**Aedes aegypti AaeL_AAEL005056 (Electron transfer flavoprotein subunit beta) [Q17B68]**

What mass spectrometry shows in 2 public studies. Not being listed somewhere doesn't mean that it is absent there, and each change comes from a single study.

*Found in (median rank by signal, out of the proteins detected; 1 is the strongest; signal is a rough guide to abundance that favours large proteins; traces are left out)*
* midgut	#230 of 2900 (1 study)
* Aag-2 cells (Aedes aegypti with Chikungunya virus)	#150 of 1300 (1 study)
* Aag-2 cells	#160 of 1400 (1 study)